**ZEAMMB73_Zm00001d009850 – Importin subunit alpha, Zea mays [A0A1D6FMD1]**

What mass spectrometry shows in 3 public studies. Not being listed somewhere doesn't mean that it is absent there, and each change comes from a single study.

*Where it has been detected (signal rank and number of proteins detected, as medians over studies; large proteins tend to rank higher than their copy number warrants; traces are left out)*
- root  no. 620 of 2200 (1 study)
- root (Zea mays with Herbaspirillum seropedicae)  no. 600 of 1000 (1 study)

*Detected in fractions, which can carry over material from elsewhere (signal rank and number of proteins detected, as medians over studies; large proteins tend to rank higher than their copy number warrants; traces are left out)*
- leaf, depleted of abundant proteins  no. 410 of 2100 (1 study)